Ndufs8 (NADH dehydrogenase [ubiquinone] iron-sulfur protein 8, mitochondrial), Rattus norvegicus [B0BNE6]

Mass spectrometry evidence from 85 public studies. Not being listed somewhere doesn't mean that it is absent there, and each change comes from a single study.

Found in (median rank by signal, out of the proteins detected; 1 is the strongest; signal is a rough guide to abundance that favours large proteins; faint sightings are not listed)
- kidney tubules [no. 200 of 5900 (1 study)]
- spinal dorsal horn [no. 140 of 1700 (1 study)]
- left ventricle [no. 260 of 5400 (1 study)]
- cerebral cortex [no. 240 of 3900 (1 study)]
- heart [no. 220 of 3200 (10 studies, middle half 200 to 280)]
- atrial cardiomyocytes [no. 260 of 4400 (1 study)]
- heart left ventricle [no. 240 of 3300 (5 studies, 120 to 410)]
- glomerulus [no. 340 of 6200 (1 study)]
- right ventricle [no. 320 of 5300 (1 study)]
- left atrium [no. 570 of 5600 (1 study)]
- spinal cord [no. 640 of 6700 (2 studies, 600 to 670)]
- right atrium [no. 620 of 5700 (1 study)]
- plantaris muscle [no. 280 of 1100 (1 study)]
- medial prefrontal cortex [no. 590 of 4500 (1 study)]
- kidney [no. 790 of 6200 (4 studies, 420 to 1100)]
- nucleus accumbens [no. 830 of 5900 (2 studies, 400 to 1300)]
- primary hepatocytes [no. 510 of 2200 (1 study)]
- hippocampus [no. 710 of 4200 (10 studies, middle half 510 to 790)]
- bone marrow mesenchymal stromal cells [no. 980 of 7300 (1 study)]
- visual cortex [no. 530 of 1900 (1 study)]
- tibialis anterior muscle [no. 330 of 640 (1 study)]
- brain [no. 750 of 3300 (5 studies, 400 to 1100)]
- cardiomyocytes [no. 830 of 4000 (3 studies, 360 to 1000)]
- neocortex [no. 780 of 3300 (1 study)]
- cochlea [no. 640 of 2000 (1 study)]
- trigeminal ganglion [no. 1000 of 4800 (1 study)]
- medial amygdala [no. 1000 of 4500 (1 study)]
- primitive heart tube [no. 1300 of 7100 (1 study)]
- oligodendrocyte precursor cells [no. 900 of 3400 (1 study)]
- cultured neuronal cells [no. 1300 of 6300 (1 study)]
- ovary [no. 800 of 2400 (1 study)]
- cardiomyocyte-neuron co-culture [no. 880 of 2500 (1 study)]
- liver microtissues [no. 520 of 880 (1 study)]
- skeletal muscle [no. 1100 of 3400 (1 study)]
- frontal cortex [no. 1400 of 5800 (2 studies, 1100 to 1700)]
- liver [no. 1200 of 3600 (8 studies, middle half 1100 to 1300)]
- INS-1 cells [no. 1400 of 5000 (1 study)]
- cerebellum molecular layer [no. 1400 of 5100 (1 study)]
- cerebellar white matter [no. 1500 of 4900 (1 study)]
- heart primordium [no. 1900 of 7200 (1 study)]
- biotube graft [no. 900 of 1600 (1 study)]
- cardiac fibroblasts [no. 1300 of 2800 (1 study)]
- cortical neurons [no. 1700 of 4700 (1 study)]
- INS-1E cells [no. 2100 of 6300 (2 studies, 1200 to 2900)]
- lung [no. 2300 of 7600 (2 studies, 1900 to 2800)]
- colon [no. 1100 of 1800 (1 study)]
- submandibular gland [no. 2000 of 4700 (1 study)]
- Sertoli cells [no. 2100 of 4400 (1 study)]
- testis [no. 2200 of 4400 (2 studies, 1600 to 2800)]
- neurointermediate lobe of pituitary [no. 2800 of 7400 (2 studies, 2100 to 3600)]
- spermatids [no. 2500 of 4200 (1 study)]
- spermatocytes [no. 2500 of 4300 (1 study)]
- NR8383 cells [no. 3000 of 6000 (1 study)]

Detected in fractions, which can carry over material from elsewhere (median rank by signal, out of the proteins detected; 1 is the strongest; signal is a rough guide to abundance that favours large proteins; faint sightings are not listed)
- right ventricle, mitochondria [no. 170 of 2500 (1 study)]
- liver, microsomes [no. 290 of 5400 (1 study)]
- heart, mitochondria [no. 140 of 790 (1 study)]
- hippocampus, synaptosomes [no. 320 of 2100 (1 study)]
- frontal cortex, synaptosomes [no. 690 of 6700 (1 study)]
- INS-1E cells, nucleus [no. 890 of 9300 (1 study)]
- L6 myoblasts, membranes [no. 880 of 6200 (1 study)]
- striatum, membranes [no. 590 of 2400 (1 study)]
- hippocampus, synaptoneurosomes [no. 950 of 3800 (1 study)]
- INS-1E cells, membranes [no. 1900 of 9300 (1 study)]

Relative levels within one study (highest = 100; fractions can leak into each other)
- left ventricle 100, right ventricle 65, left atrium 30, right atrium 20
- kidney 100, skeletal muscle 74, testis 22, lung 21
- fractions of INS-1E cells: nucleus 100, membranes 21, whole 14

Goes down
- angiotumoroids of primary rat breast tumor cells co-cultured with adipose-derived microvascular fragments in low-attachment culture vs spheroids of primary rat breast tumor cells grown in low-attachment culture | angiotumoroid (tumor cells plus microvascular fragments) vs tumor cell spheroid | quantified only in Tumor spheroid (n=4)
- angiotumoroids of primary rat breast tumor cells co-cultured with adipose-derived microvascular fragments in low-attachment culture vs spheroids of rat adipose-derived microvascular fragments grown in low-attachment culture | angiotumoroid (tumor cells plus microvascular fragments) vs microvascular fragment spheroid | quantified only in MVF spheroid (n=4)

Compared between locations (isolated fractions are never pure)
- Rattus norvegicus | brain vs liver | 2-fold higher (n=3)
- Rattus norvegicus | cardiac fibroblasts vs cardiomyocytes | 2.2-fold lower (n=3)
- Rattus norvegicus INS-1E cells | nucleus vs total lysate | 6.6-fold higher (n=3)
- Rattus norvegicus | kidney vs liver | 1.7-fold higher (n=3)
- Rattus norvegicus | tubules vs glomeruli, after ex vivo perifusion | 2.7-fold higher (n=3)
- heart tissue of rats | left atrium vs left ventricle | 3.3-fold lower (n=3)
- Rattus norvegicus | lung vs kidney | 5.1-fold lower (n=4)
- heart tissue of rats | right atrium vs right ventricle | 2.9-fold lower (n=3)
- Rattus norvegicus | testis vs kidney | 4.3-fold lower (n=4)